== Profilin (PFN2) in Macaca mulatta ==

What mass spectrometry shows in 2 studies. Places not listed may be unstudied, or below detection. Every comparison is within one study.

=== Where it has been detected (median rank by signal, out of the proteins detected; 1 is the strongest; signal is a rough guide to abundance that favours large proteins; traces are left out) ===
* hippocampus | #140 of 5800 (1 study)
* supramarginal gyrus | #370 of 6200 (1 study)
* entorhinal cortex | #190 of 1300 (1 study)
* dorsolateral prefrontal cortex | #190 of 1100 (1 study)
* primary visual cortex | #210 of 1200 (1 study)
* superior temporal gyrus | #520 of 6000 (1 study)
* hypothalamus | #520 of 6100 (1 study)
* frontal pole | #520 of 6000 (1 study)
* skeletal muscle | #410 of 2000 (1 study)
* pituitary gland | #840 of 7200 (1 study)
* femoral artery | #740 of 3500 (1 study)
* carotid artery | #880 of 4500 (1 study)
* aortic arch | #940 of 4800 (1 study)
* kidney | #1100 of 5900 (1 study)
* skin of back | #1100 of 5300 (1 study)
* stomach | #1300 of 6600 (1 study)
* thyroid gland | #1300 of 5000 (1 study)
* adrenal gland | #1800 of 7100 (1 study)
* uterus | #1500 of 4800 (1 study)
* lung | #2300 of 6200 (1 study)
* thymus | #2500 of 6800 (1 study)
* spleen | #2700 of 6400 (1 study)
* ovary | #2400 of 4400 (1 study)
* cecum | #3300 of 6500 (1 study)